**Atp1a2 (Sodium/potassium-transporting ATPase subunit alpha-2) in Rattus norvegicus**

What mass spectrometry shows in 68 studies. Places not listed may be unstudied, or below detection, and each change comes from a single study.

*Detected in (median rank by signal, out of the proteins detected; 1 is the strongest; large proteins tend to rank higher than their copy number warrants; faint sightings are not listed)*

neocortex	#6 of 3300 (1 study)
medial prefrontal cortex	#11 of 4500 (1 study)
spinal cord	#18 of 6200 (3 studies, 11 to 18)
trigeminal ganglion	#19 of 4800 (1 study)
spinal dorsal horn	#12 of 1700 (1 study)
nucleus accumbens	#26 of 5900 (2 studies, 7 to 44)
neurointermediate lobe of pituitary	#50 of 7400 (2 studies, 46 to 53)
cerebellar white matter	#41 of 4900 (1 study)
hippocampus	#42 of 4400 (9 studies, middle half 9 to 58)
lateral septum	#45 of 3800 (1 study)
cerebral cortex	#46 of 3900 (1 study)
brain	#50 of 3200 (9 studies, middle half 16 to 65)
medial amygdala	#61 of 4500 (1 study)
cerebellum molecular layer	#68 of 5100 (1 study)
frontal cortex	#110 of 5800 (2 studies, 70 to 160)
left ventricle	#120 of 5400 (1 study)
left atrium	#190 of 5600 (1 study)
right atrium	#190 of 5700 (1 study)
bone marrow mesenchymal stromal cells	#270 of 7300 (1 study)
skeletal muscle	#200 of 2600 (2 studies, 190 to 200)
ependymal cells	#180 of 1100 (1 study)
plantaris muscle	#190 of 1100 (1 study)
right ventricle	#340 of 3200 (2 studies, 130 to 550)
tibialis anterior muscle	#150 of 640 (1 study)
cochlea	#320 of 2000 (1 study)
muscle	#300 of 1400 (1 study)
cortical neurons	#560 of 4700 (1 study)
heart	#540 of 4100 (10 studies, middle half 390 to 810)
oligodendrocyte precursor cells	#640 of 3400 (1 study)
heart left ventricle	#730 of 3300 (4 studies, 250 to 940)
retina	#450 of 690 (1 study)
lung	#1300 of 5100 (3 studies, 1200 to 2700)
kidney	#1600 of 5300 (2 studies, 170 to 2900)
heart ventricle	#1000 of 2100 (1 study)
cardiomyocytes	#1800 of 5500 (1 study)
visual cortex	#1100 of 1900 (1 study)
testis	#1900 of 3000 (4 studies, 1800 to 2100)

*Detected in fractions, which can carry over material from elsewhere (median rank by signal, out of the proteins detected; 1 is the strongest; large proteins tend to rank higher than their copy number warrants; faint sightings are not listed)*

striatum, membranes	#4 of 2400 (1 study)
frontal cortex, synaptosomes	#40 of 6700 (1 study)
hippocampus, synaptosomes	#27 of 2100 (1 study)
hippocampus, synaptoneurosomes	#39 of 3800 (1 study)
prefrontal cortex, synaptosomes	#38 of 1800 (1 study)
cortical neurons, cell surface	#110 of 830 (1 study)
right ventricle, mitochondria	#420 of 2500 (1 study)

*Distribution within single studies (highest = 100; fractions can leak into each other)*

left ventricle 100, right ventricle 82, right atrium 39, left atrium 38
brain 100, skeletal muscle 35, heart 10, lung 2, down to testis 1
skeletal muscle 100, lung 11, testis 5
brain 100, kidney 41, liver 3, testis 3

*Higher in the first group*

membrane-enriched fraction of rat L6 myoblast cell line differentiated into myotubes | 1 day of differentiation vs undifferentiated myoblasts | 1.7-fold (n=3)

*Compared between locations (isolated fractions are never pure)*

Rattus norvegicus brain | synaptic vesicle fraction vs synaptosome fraction | 1.8-fold lower (n=3)
Rattus norvegicus | brain vs liver | 27-fold higher (n=3)
Rattus norvegicus | kidney vs liver | 9.8-fold higher (n=3)
heart tissue of rats | left atrium vs left ventricle | 2.6-fold lower (n=3)
heart tissue of rats | right atrium vs right ventricle | 2.1-fold lower (n=3)
Rattus norvegicus | skeletal muscle vs heart | 4.2-fold higher (n=8, technical repeats)